**PRDX2, Peroxiredoxin-2, Felis catus**

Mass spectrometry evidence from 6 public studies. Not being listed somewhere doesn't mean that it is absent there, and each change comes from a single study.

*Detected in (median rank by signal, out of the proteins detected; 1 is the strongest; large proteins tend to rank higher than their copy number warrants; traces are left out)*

  oocytes [#14 of 3200 (1 study)]
  blood [#10 of 55 (1 study)]
  brain [#140 of 1300 (1 study)]
  blood serum [#210 of 1600 (1 study)]
  renal medulla [#510 of 2400 (1 study)]
  skeletal muscle [#480 of 2100 (1 study)]
  renal cortex [#550 of 2600 (1 study)]
  adipose tissue [#240 of 350 (1 study)]
  connective tissue [#570 of 1800 (1 study)]